ZRT1, Zinc-regulated transporter 1 in Saccharomyces cerevisiae [P32804]

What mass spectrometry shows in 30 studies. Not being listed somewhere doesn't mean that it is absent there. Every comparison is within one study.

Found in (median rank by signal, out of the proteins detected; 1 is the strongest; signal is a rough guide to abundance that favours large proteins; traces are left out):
- cultured cells  #1400 of 3600 (20 studies, middle half 740 to 2000)

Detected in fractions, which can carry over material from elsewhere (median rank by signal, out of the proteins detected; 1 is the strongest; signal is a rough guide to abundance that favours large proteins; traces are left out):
- cultured cells, vacuolar membrane  #270 of 2600 (1 study)
- cultured cells, mitochondria  #700 of 3300 (2 studies, 230 to 1200)

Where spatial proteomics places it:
- plasma membrane  yeast cells

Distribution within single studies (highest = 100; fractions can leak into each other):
- fractions of cultured cells: ER membranes, Rtn1 immunoisolation 100, carbonate-washed membranes 56, crude membranes 23, whole 12

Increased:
- wild-type Saccharomyces cerevisiae cells grown in SCD medium; tunicamycin (4 h) vs untreated, in rpn4 deletion cells: quantified only in rpn4 tunicamycin 4 h (n=4)
- Saccharomyces cerevisiae cells; 2 h recovery vs YPE growth, wild type: quantified only in WT 2 h (n=3)
- Saccharomyces cerevisiae BY4741 rrp6 deletion cells vs Saccharomyces cerevisiae BY4741 wild-type cells; rrp6 deletion vs wild type, both naive: 1.8-fold (n=4)
- Saccharomyces cerevisiae W303-derived yeast cells; pho81 deletion vs wild type, both under phosphate starvation: 2.6-fold (n=3)
- Saccharomyces cerevisiae W303-derived yeast cells; atg13 pho81 double deletion vs wild type, both under phosphate starvation: 2.6-fold (n=3)
- Saccharomyces cerevisiae W303-derived yeast cells; atg13 pho81 double deletion vs wild type, both under nitrogen starvation: 1.5-fold (n=3)
- haploid Saccharomyces cerevisiae cells grown in SCD medium; glucose starvation in SC medium for 1 h vs exponential growth in glucose medium: 3.6-fold (n=4)
- haploid Saccharomyces cerevisiae cells grown in SCD medium; antimycin A vs no antimycin A, 20 h glucose starvation: 2.6-fold (n=4)

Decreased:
- Saccharomyces cerevisiae chemostat cultures at dilution rate 0.2 per hour; nitrogen limitation (C/N 30) vs carbon limitation: 2.5-fold (n=2)
- Saccharomyces cerevisiae chemostat cultures at dilution rate 0.2 per hour; nitrogen limitation (C/N 50) vs carbon limitation: 3.8-fold (n=2)
- Saccharomyces cerevisiae chemostat cultures at dilution rate 0.2 per hour; nitrogen limitation (C/N 115) vs carbon limitation: 4.3-fold (n=2)
- Saccharomyces cerevisiae BY4741 yeast cells; GC7 vs no GC7, both in wild type under 6 h nitrogen starvation: 1.9-fold (n=4)
- whole-cell homogenate of Saccharomyces cerevisiae (strain SSY122) cells grown in SCD medium; 2 ug/ml tunicamycin (3 h) vs untreated: quantified only in untreated (n=3)
- haploid Saccharomyces cerevisiae cells grown in SCD medium; prior heat shock vs no heat shock, 1 h glucose starvation: 3.5-fold (n=4)
- haploid Saccharomyces cerevisiae cells grown in SCD medium; prior heat shock vs no heat shock, 1 h glucose starvation with antimycin A: 3.5-fold (n=4)
- haploid Saccharomyces cerevisiae cells grown in SCD medium; prior heat shock vs no heat shock, 20 h glucose starvation with antimycin A: 3.1-fold (n=4)

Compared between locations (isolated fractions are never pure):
- Saccharomyces cerevisiae cells expressing Elo3 bait grown in SCD complete medium; Elo3-isolated ER membranes vs whole cell lysate: 21-fold higher (n=3)

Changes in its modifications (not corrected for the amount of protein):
- T187 phosphorylation (P32804): Saccharomyces cerevisiae wild-type cells grown in synthetic dextrose complete medium; nitrogen starvation vs exponential growth, wild type: 1.9-fold lower (n=6)